PC 18:3_16:1

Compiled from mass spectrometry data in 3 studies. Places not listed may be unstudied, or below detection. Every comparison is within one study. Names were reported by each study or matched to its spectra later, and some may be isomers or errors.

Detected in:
U2OS cells (Homo sapiens)	1 study
blood serum (Mus musculus)	1 study
CD8+ T cells (Mus musculus)	1 study

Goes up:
low-fiber purified diet vs chow, both with anti-PD-1 — serum of female C57BL/6J mice bearing subcutaneous tumors — 1.6-fold (n=8)

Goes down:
G6pd knockout vs G6pd control — activated splenic naive CD8+ T cells from male C57BL/6J mice, cultured with anti-CD3, anti-CD28 and IL-2 for 24 h — 1.6-fold (n=3)